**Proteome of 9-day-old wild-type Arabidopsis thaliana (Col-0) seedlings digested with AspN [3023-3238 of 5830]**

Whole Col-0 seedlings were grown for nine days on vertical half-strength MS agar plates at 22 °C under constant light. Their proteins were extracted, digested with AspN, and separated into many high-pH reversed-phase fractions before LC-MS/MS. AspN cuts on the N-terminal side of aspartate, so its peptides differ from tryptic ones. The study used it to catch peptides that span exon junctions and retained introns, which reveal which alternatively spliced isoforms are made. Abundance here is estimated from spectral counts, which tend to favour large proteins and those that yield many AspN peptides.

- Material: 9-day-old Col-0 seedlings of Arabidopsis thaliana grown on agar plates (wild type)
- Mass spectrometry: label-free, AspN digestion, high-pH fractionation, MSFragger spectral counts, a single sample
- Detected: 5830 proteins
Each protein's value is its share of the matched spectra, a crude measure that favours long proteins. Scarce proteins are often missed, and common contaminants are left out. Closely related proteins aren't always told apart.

| rank | symbol | accession | protein name | amount (ppm) |
| --- | --- | --- | --- | --- |
| 3023 | CAPH | Q564K3 | Condensin complex subunit 2 | 65 |
| 3024 | At4g29680 | AT4G29680 | Alkaline-phosphatase-like family protein | 65 |
| 3025 | PCS1 | Q9S7Z3 | Glutathione gamma-glutamylcysteinyltransferase 1 | 65 |
| 3026 | At1g04680 | Q940Q1 | Probable pectate lyase 1 | 65 |
| 3027 | PSY1 | P37271 | Phytoene synthase 1, chloroplastic | 65 |
| 3028 | SYT1 | Q9SKR2 | Synaptotagmin-1 | 65 |
| 3029 | NIT1 | P32961 | Nitrilase 1 | 65 |
| 3030 | At3g20680 | AT3G20680 | (thale cress) hypothetical protein | 65 |
| 3031 | AUXI1 | Q9SU08 | Auxilin-related protein 1 | 65 |
| 3032 | TRAF1A | Q8RY18 | TNF receptor-associated factor homolog 1a | 65 |
| 3033 | DAP | Q93ZN9 | LL-diaminopimelate aminotransferase, chloroplastic | 65 |
| 3034 | ORP3A | Q9LZM1 | Oxysterol-binding protein-related protein 3A | 65 |
| 3035 | BXL1 | Q9FGY1 | Beta-D-xylosidase 1 | 65 |
| 3036 | CYP95 | Q8RWY7 | Peptidyl-prolyl cis-trans isomerase CYP95 | 65 |
| 3037 | At3g02770 | Q9M8R9 | Putative 4-hydroxy-4-methyl-2-oxoglutarate aldolase 1 | 65 |
| 3038 | At1g02870 | AT1G02870 | Nucleolar protein 16 | 65 |
| 3039 | At1g28510 | AT1G28510 | (thale cress) hypothetical protein | 65 |
| 3040 | At1g35420 | AT1G35420 | Carboxymethylenebutenolidase homolog | 65 |
| 3041 | XEG113 | Q8VXZ5 | Arabinosyltransferase XEG113 | 65 |
| 3042 | At2g19270 | AT2G19270 | AT2G19270 protein | 65 |
| 3043 | PIE1 | Q7X9V2 | Protein PHOTOPERIOD-INDEPENDENT EARLY FLOWERING 1 | 65 |
| 3044 | RPP3B | Q9LVC9 | Large ribosomal subunit protein P3y | 65 |
| 3045 | SPMS | Q94BN2 | Spermine synthase | 65 |
| 3046 | TRXM2 | Q9SEU8 | Thioredoxin M2, chloroplastic | 65 |
| 3047 | OVA5 | Q9LJE2 | Lysine--tRNA ligase, chloroplastic/mitochondrial | 65 |
| 3048 | IPT9 | Q9C5J6 | tRNA dimethylallyltransferase 9 | 65 |
| 3049 | HINT | AT1G31160 | HISTIDINE TRIAD NUCLEOTIDE-BINDING 2 | 65 |
| 3050 | RABA4A | Q9FJN8 | Ras-related protein RABA4a | 65 |
| 3051 | ABCG22 | Q93YS4 | ABC transporter G family member 22 | 65 |
| 3052 | CML27 | Q9LE22 | Probable calcium-binding protein CML27 | 65 |
| 3053 | PIN3 | Q9S7Z8 | Auxin efflux carrier component 3 | 65 |
| 3054 | NFD5 | Q8LEZ4 | Small ribosomal subunit protein mS77 (rPPR2) | 65 |
| 3055 | At4g14360 | Q93YV7 | Probable methyltransferase PMT3 | 65 |
| 3056 | At4g17830 | Q9C5C4 | Acetylornithine deacetylase | 65 |
| 3057 | TMN8 | F4KIB2 | Transmembrane 9 superfamily member 8 | 65 |
| 3058 | RABF2B | Q9SN68 | Ras-related protein RABF2b | 65 |
| 3059 | At2g30530 | AT2G30530 | (thale cress) hypothetical protein | 65 |
| 3060 | At2g37990 | Q9SH88 | Ribosome biogenesis regulatory protein homolog | 65 |
| 3061 | At1g29700 | AT1G29700 | (thale cress) hypothetical protein | 65 |
| 3062 | DHS1 | P29976 | Phospho-2-dehydro-3-deoxyheptonate aldolase 1, chloroplastic | 65 |
| 3063 | PSRP6 | Q9FKP0 | Large ribosomal subunit protein cL38 | 65 |
| 3064 | POP2 | Q94CE5 | Gamma-aminobutyrate transaminase POP2, mitochondrial | 65 |
| 3065 | CTEXP | AT2G40730 | cytoplasmic tRNA export protein | 65 |
| 3066 | At3g44620 | AT3G44620 | acid phosphatase | 65 |
| 3067 | HON4 | AT3G18035.1 |  | 65 |
| 3068 | At3g55430 | AT3G55430 | glucan endo-1,3-beta-D-glucosidase | 65 |
| 3069 | AAO | Q8LPL3 | L-ascorbate oxidase | 65 |
| 3070 | At1g43690 | AT1G43690 | Uncharacterized protein At1g43690 | 65 |
| 3071 | YKT61 | Q9ZRD6 | VAMP-like protein YKT61 | 60 |
| 3072 | RPI2 | Q9ZU38 | Probable ribose-5-phosphate isomerase 2 | 60 |
| 3073 | RH39 | Q56X76 | DEAD-box ATP-dependent RNA helicase 39 | 60 |
| 3074 | OVA1 | Q9M2T9 | Methionine--tRNA ligase, chloroplastic/mitochondrial | 60 |
| 3075 | SRC2 | O04023 | Protein SRC2 homolog | 60 |
| 3076 | PIP2-2 | P43287 | Aquaporin PIP2-2 | 60 |
| 3077 | ASHH2 | Q2LAE1 | Histone-lysine N-methyltransferase ASHH2 | 60 |
| 3078 | At2g37500 | Q9ZUR7 | Arginine biosynthesis bifunctional protein ArgJ, chloroplastic | 60 |
| 3079 | At5g50100 | Q8W485 | Uncharacterized protein At5g50100, chloroplastic | 60 |
| 3080 | At3g52100 | AT3G52100 | RING/FYVE/PHD-type zinc finger family protein | 60 |
| 3081 | PER31 | Q9LHA7 | Peroxidase 31 | 60 |
| 3082 | RLF | Q9LXD1 | Cytochrome b5 domain-containing protein RLF | 60 |
| 3083 | NDB1 | Q1JPL4 | External alternative NAD(P)H-ubiquinone oxidoreductase B1, mitochondrial | 60 |
| 3084 | LSG1-1 | Q9SHS8 | GTPase LSG1-1 | 60 |
| 3085 | AtSAP130a | AT3G55200.1 | spliceosome-associated protein 130 a, Arabidopsis thaliana spliceosome-associated protein 130 a | 60 |
| 3086 | FDM5 | Q9SAI1 | Factor of DNA methylation 5 | 60 |
| 3087 | CuAOgamma1 | Q8H1H9 | Amine oxidase [copper-containing] gamma 1 | 60 |
| 3088 | IP5P15 | Q84W55 | Type II inositol polyphosphate 5-phosphatase 15 | 60 |
| 3089 | CHL | Q9STS7 | Chloroplastic lipocalin | 60 |
| 3090 | UGT72E1 | Q94A84 | UDP-glycosyltransferase 72E1 | 60 |
| 3091 | TOL4 | Q6NQK0 | TOM1-like protein 4 | 60 |
| 3092 | SF1 | Q9LU44 | Splicing factor-like protein 1 | 60 |
| 3093 | LIS | O22212 | U4/U6 small nuclear ribonucleoprotein PRP4-like protein | 60 |
| 3094 | UBC27 | Q9FI61 | Ubiquitin-conjugating enzyme E2 27 | 60 |
| 3095 | PPC6-1 | Q9M8R7 | Probable protein phosphatase 2C 33 | 60 |
| 3096 | NFYA1 | Q9LXV5 | Nuclear transcription factor Y subunit A-1 | 60 |
| 3097 | HTH | Q9S746 | Protein HOTHEAD | 60 |
| 3098 | PAT1H1 | F4J077 | Protein PAT1 homolog 1 | 60 |
| 3099 | At2g14045 | AT2G14045 | At2g14045 | 60 |
| 3100 | ATG5 | Q9FFI2 | Autophagy protein 5 | 60 |
| 3101 | At5g67220 | AT5G67220 | tRNA-dihydrouridine(16/17) synthase [NAD(P)(+)] | 60 |
| 3102 | CDI | Q9XIP8 | Protein CDI | 60 |
| 3103 | MCCA | Q42523 | Methylcrotonoyl-CoA carboxylase subunit alpha, mitochondrial | 60 |
| 3104 | DCP5-L | Q9FH77 | Decapping 5-like protein | 60 |
| 3105 | SELO | AT5G13030 | SELENOPROTEIN O | 60 |
| 3106 | AthB-1 | AT2G34510.1 |  | 60 |
| 3107 | LRK10L-2.6 | D7SFH9 | Protein SUPPRESSOR OF NPR1-1 CONSTITUTIVE 4 | 60 |
| 3108 | CYP19-2 | Q9SKQ0 | Peptidyl-prolyl cis-trans isomerase CYP19-2 | 60 |
| 3109 | 5FCL | Q8L539 | 5-formyltetrahydrofolate cyclo-ligase, mitochondrial | 60 |
| 3110 | At1g17360 | AT1G17360 | F28G4.18 protein | 60 |
| 3111 | At4g14310 | F4JUQ2 | KIN14B-interacting protein At4g14310 | 60 |
| 3112 | NEK7 | Q9LHI7 | Serine/threonine-protein kinase Nek7 | 60 |
| 3113 | SDH6 | Q941A6 | Succinate dehydrogenase subunit 6, mitochondrial | 60 |
| 3114 | At4g04320 | AT4G04320 | Malonyl-CoA decarboxylase family protein | 60 |
| 3115 | At4g10070 | AT4G10070 | KH domain-containing protein | 60 |
| 3116 | At3g51120 | Q9SD34 | Zinc finger CCCH domain-containing protein 44 | 60 |
| 3117 | FMOGS-OX4 | Q93Y23 | Flavin-containing monooxygenase FMO GS-OX4 | 60 |
| 3118 | At5g22320 | AT5G22320 | Leucine-rich repeat (LRR) family protein | 60 |
| 3119 | At1g33170 | Q9C884 | Probable methyltransferase PMT18 | 60 |
| 3120 | WDR12 | Q9LF27 | Ribosome biogenesis protein WDR12 homolog | 60 |
| 3121 | UBC3 | P42746 | Ubiquitin-conjugating enzyme E2 3 | 60 |
| 3122 | ENAP1 | Q8VZI9 | Trihelix transcription factor ENAP1 | 60 |
| 3123 | At3g10250 | AT3G10250 | Histidine-tRNA ligase | 60 |
| 3124 | FPP3 | Q9MA92 | Filament-like plant protein 3 | 60 |
| 3125 | PDX12 | Q9ZNR6 | Pyridoxal 5'-phosphate synthase-like subunit PDX1.2 | 60 |
| 3126 | rpoC1 | P56763 | DNA-directed RNA polymerase subunit beta' | 60 |
| 3127 | UBP14 | Q8L6Y1 | Ubiquitin carboxyl-terminal hydrolase 14 | 60 |
| 3128 | NRT3.1 | Q9FGS5 | High-affinity nitrate transporter 3.1 | 60 |
| 3129 | PFP-ALPHA2 | Q9C9K3 | Pyrophosphate--fructose 6-phosphate 1-phosphotransferase subunit alpha 2 | 60 |
| 3130 | At3g63540 | P82658 | Thylakoid lumenal 19 kDa protein, chloroplastic | 60 |
| 3131 | At5g35400 | AT5G35400 | tRNA pseudouridine synthase | 60 |
| 3132 | CRK10 | Q8GYA4 | Cysteine-rich receptor-like protein kinase 10 | 60 |
| 3133 | IGMT5 | Q9SRD4 | Indole glucosinolate O-methyltransferase 5 | 60 |
| 3134 | MTK | Q9C6D2 | Methylthioribose kinase | 60 |
| 3135 | PRXIID | O22711 | Peroxiredoxin-2D | 60 |
| 3136 | FLXL3 | Q9C717 | Protein FLX-like 3 | 60 |
| 3137 | At2g20020 | Q9SL79 | CRS2-associated factor 1, chloroplastic | 60 |
| 3138 | CYP81F4 | Q9SZU1 | Cytochrome P450 81F4 | 60 |
| 3139 | At5g28740 | AT5G28740 | Uncharacterized protein | 60 |
| 3140 | SAT5 | Q42538 | Serine acetyltransferase 5 | 60 |
| 3141 | At3g62310 | Q9LZQ9 | Probable pre-mRNA-splicing factor ATP-dependent RNA helicase DEAH2 | 60 |
| 3142 | At1g56423 | AT1G56423 | Uncharacterized protein | 60 |
| 3143 | At5g66550 | AT5G66550 | Maf-like protein | 60 |
| 3144 | BGLU20 | Q84WV2 | Beta-glucosidase 20 | 60 |
| 3145 | SWA1 | O82266 | Protein SLOW WALKER 1 | 60 |
| 3146 | At5g07360 | AT5G07360 | Amidase family protein | 60 |
| 3147 | At2g03270 | AT2G03270 | DNA helicase | 60 |
| 3148 | DRP2B | Q9LQ55 | Dynamin-2B | 60 |
| 3149 | ARC5 | Q84N64 | Dynamin-like protein ARC5 | 60 |
| 3150 | At1g13160 | AT1G13160 | Protein SDA1 | 60 |
| 3151 | At5g18550 | Q6NPN3 | Zinc finger CCCH domain-containing protein 58 | 60 |
| 3152 | D2HGDH | O23240 | D-2-hydroxyglutarate dehydrogenase, mitochondrial | 60 |
| 3153 | At2g47010 | AT2G47010 | Calcium/calcium/calmodulin-dependent Serine/Threonine-kinase | 60 |
| 3154 | At3g09580 | AT3G09580 | (thale cress) hypothetical protein | 60 |
| 3155 | RPT4A | Q9SEI3 | 26S proteasome regulatory subunit 10B homolog A | 60 |
| 3156 | P4H8 | F4JNU8 | Probable prolyl 4-hydroxylase 8 | 60 |
| 3157 | At1g35340 | AT1G35340 | ATP-dependent protease La (LON) domain protein | 60 |
| 3158 | NTL9 | F4JN35 | Protein NTM1-like 9 | 60 |
| 3159 | ISA2 | Q8L735 | Isoamylase 2, chloroplastic | 60 |
| 3160 | RBG6 | Q9FZ84 | Small ribosomal subunit protein mS86 | 60 |
| 3161 | At4g30310 | AT4G30310 | FGGY carbohydrate kinase domain-containing protein | 60 |
| 3162 | At2g04865 | F4IFD0 | Protein MAIN-LIKE 2 | 60 |
| 3163 | At1g44835 | AT1G44835 | YbaK/aminoacyl-tRNA synthetase-associated domain-containing protein | 60 |
| 3164 | FAB1A | Q0WUR5 | 1-phosphatidylinositol-3-phosphate 5-kinase FAB1A | 60 |
| 3165 | SUN2 | Q9SG79 | SUN domain-containing protein 2 | 60 |
| 3166 | At4g22530 | AT4G22530 | S-adenosyl-L-methionine-dependent methyltransferases superfamily protein | 60 |
| 3167 | At1g43900 | Q8VZN9 | Probable protein phosphatase 2C 11 | 60 |
| 3168 | ATR1 | Q9SB48 | NADPH--cytochrome P450 reductase 1 | 60 |
| 3169 | CPK28 | Q9FKW4 | Calcium-dependent protein kinase 28 | 60 |
| 3170 | At5g22120 | AT5G22120 | Uncharacterized protein At5g22120 | 60 |
| 3171 | At1g77840 | Q9S825 | Probable eukaryotic translation initiation factor 5-2 | 60 |
| 3172 | At5g57210 | AT5G57210 | Rab-GAP TBC domain-containing protein | 60 |
| 3173 | PIP2-7 | P93004 | Aquaporin PIP2-7 | 60 |
| 3174 | HSP70-5 | Q9S9N1 | Heat shock 70 kDa protein 5 | 60 |
| 3175 | BHLH128 | Q8H102 | Transcription factor bHLH128 | 60 |
| 3176 | SPF30 | AT2G02570 | Splicing Factor 30 | 60 |
| 3177 | NET4A | F4KEW8 | Protein NETWORKED 4A | 60 |
| 3178 | At5g64680 | F4KF27 | Mediator-associated protein 2 | 60 |
| 3179 | GPX2 | O04922 | Probable glutathione peroxidase 2 | 60 |
| 3180 | GIP1L | A4FVR1 | GBF-interacting protein 1-like | 60 |
| 3181 | At2g21440 | AT2G21440 | Expressed protein | 60 |
| 3182 | CDC25 | Q8GY31 | Dual specificity phosphatase Cdc25 | 60 |
| 3183 | At3g05100 | AT3G05100 | Methyltransferase type 12 domain-containing protein | 60 |
| 3184 | At5g43830 | AT5G43830 | DUF3700 domain-containing protein | 60 |
| 3185 | APC2 | Q8H1U5 | Anaphase-promoting complex subunit 2 | 60 |
| 3186 | ECP63 | Q9SKP0 | Late embryogenesis abundant protein ECP63 | 60 |
| 3187 | At2g03510 | AT2G03510 | Expressed protein | 60 |
| 3188 | At4g18440 | AT4G18440 | Adenylosuccinate lyase | 60 |
| 3189 | LHCA1 | Q01667 | Chlorophyll a-b binding protein 6, chloroplastic | 60 |
| 3190 | PAP13 | Q8S9M1 | Probable plastid-lipid-associated protein 13, chloroplastic | 60 |
| 3191 | AIG2A | P54121 | Protein AIG2 A | 60 |
| 3192 | ISU1 | O49627 | Iron-sulfur cluster assembly protein 1 | 60 |
| 3193 | At4g10080 | AT4G10080 | Transmembrane protein | 60 |
| 3194 | At2g25800 | AT2G25800 | (thale cress) hypothetical protein | 60 |
| 3195 | MBD10 | Q9XI36 | Methyl-CpG-binding domain-containing protein 10 | 60 |
| 3196 | MGD1 | O81770 | Monogalactosyldiacylglycerol synthase 1, chloroplastic | 60 |
| 3197 | HPR2 | Q9CA90 | Glyoxylate/hydroxypyruvate reductase A HPR2 | 60 |
| 3198 | At2g27285 | AT2G27285 | Nuclear speckle splicing regulatory protein 1 N-terminal domain-containing protein | 60 |
| 3199 | ZCCHC8A | AT5G38600.1 |  | 60 |
| 3200 | At4g38370 | AT4G38370 | Phosphoglycerate mutase family protein | 60 |
| 3201 | At1g14170 | AT1G14170 | F7A19.25 protein | 60 |
| 3202 | PER17 | Q9SJZ2 | Peroxidase 17 | 60 |
| 3203 | PAT07 | Q0WQK2 | Probable protein S-acyltransferase 7 | 60 |
| 3204 | PAP2 | AT3G61540.1 | prolyl aminopeptidase 2 | 60 |
| 3205 | At1g19000 | AT1G19000 | (thale cress) hypothetical protein | 60 |
| 3206 | IMP4 | AT1G63780 |  | 60 |
| 3207 | At5g11430 | AT5G11430 | SPOC domain / Transcription elongation factor S-II protein | 60 |
| 3208 | VIR | F4J8G7 | Protein virilizer homolog | 60 |
| 3209 | At4g02110 | O04251 | BRCT domain-containing protein At4g02110 | 60 |
| 3210 | PAIPP2 | F4KE59 | Protein PARALOG OF AIPP2 | 60 |
| 3211 | At5g24060 | AT5G24060 | Pentatricopeptide repeat (PPR) superfamily protein | 60 |
| 3212 | TRAPPC8 | AT5G16280.1 |  | 60 |
| 3213 | At1g16790 | AT1G16790 | At1g16790 | 60 |
| 3214 | EXO70F1 | AT5G50380 | exocyst subunit exo70 family protein F1 | 60 |
| 3215 | TPR2 | Q9LRZ0 | Topless-related protein 2 | 60 |
| 3216 | UGT87A1 | O64732 | UDP-glycosyltransferase 87A1 | 60 |
| 3217 | APL3 | P55231 | Glucose-1-phosphate adenylyltransferase large subunit 3, chloroplastic | 60 |
| 3218 | At3g43540 | AT3G43540 | Initiation factor 4F subunit (DUF1350) | 60 |
| 3219 | ARA1 | O23461 | L-arabinokinase | 60 |
| 3220 | At5g24690 | AT5G24690 | Uncharacterized protein At5g24690 | 60 |
| 3221 | LAMP1 | Q7Y228 | Probable glutamate carboxypeptidase LAMP1 | 60 |
| 3222 | SRM1 | Q9FNN6 | Transcription factor SRM1 | 55 |
| 3223 | OR | Q9FKF4 | Protein ORANGE, chloroplastic | 55 |
| 3224 | FLA10 | Q9LZX4 | Fasciclin-like arabinogalactan protein 10 | 55 |
| 3225 | At3g50790 | AT3G50790 | Putative LEA protein | 55 |
| 3226 | GLCAK1 | Q93ZC9 | Glucuronokinase 1 | 55 |
| 3227 | At3g47010 | AT3G47010 | Glycosyl hydrolase family protein | 55 |
| 3228 | CRL | Q9FI46 | Chromophore lyase CRL, chloroplastic | 55 |
| 3229 | DGK5 | Q9C5E5 | Diacylglycerol kinase 5 | 55 |
| 3230 | At1g06550 | Q9SHJ8 | 3-hydroxyisobutyryl-CoA hydrolase-like protein 5 | 55 |
| 3231 | CYTB5-C | Q9ZNV4 | Cytochrome B5 isoform C | 55 |
| 3232 | At3g50520 | Q9SCS3 | Phosphoglycerate mutase-like protein 4 | 55 |
| 3233 | KAKU4 | Q949W6 | Protein KAKU4 | 55 |
| 3234 | At1g65230 | AT1G65230 | Transmembrane protein, putative (DUF2358) | 55 |
| 3235 | At1g01350 | Q8GX84 | Zinc finger CCCH domain-containing protein 1 | 55 |
| 3236 | At3g15080 | AT3G15080 | RNA exonuclease 4 | 55 |
| 3237 | AHASS1 | Q93YZ7 | Acetolactate synthase small subunit 1, chloroplastic | 55 |
| 3238 | HOS15 | Q9FN19 | WD40 repeat-containing protein HOS15 | 55 |